Title: Chlamydomonas reinhardtii IFT144 – Intraflagellar transport protein 144 [A9XPA7]

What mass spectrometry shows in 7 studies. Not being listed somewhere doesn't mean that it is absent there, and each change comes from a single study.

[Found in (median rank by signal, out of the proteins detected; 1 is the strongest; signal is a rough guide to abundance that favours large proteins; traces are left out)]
* cultured cells  #1900 of 3300 (4 studies, 1300 to 4700)

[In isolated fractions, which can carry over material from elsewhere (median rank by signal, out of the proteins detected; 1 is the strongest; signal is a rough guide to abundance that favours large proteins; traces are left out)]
* flagella, membrane and matrix  #28 of 560 (1 study)
* cultured cells, extracellular vesicles  #64 of 1400 (1 study)

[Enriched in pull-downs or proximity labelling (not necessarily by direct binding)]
* IFT172 968-C pull-down vs His-TEV protease control pull-down — pull-downs with His-IFT172 C-terminal fragment (968-C) beads from solubilized flagella extract of Chlamydomonas reinhardtii vs pull-downs with His-TEV protease beads from solubilized flagella extract of Chlamydomonas reinhardtii — 2.5× (n=3, technical repeats)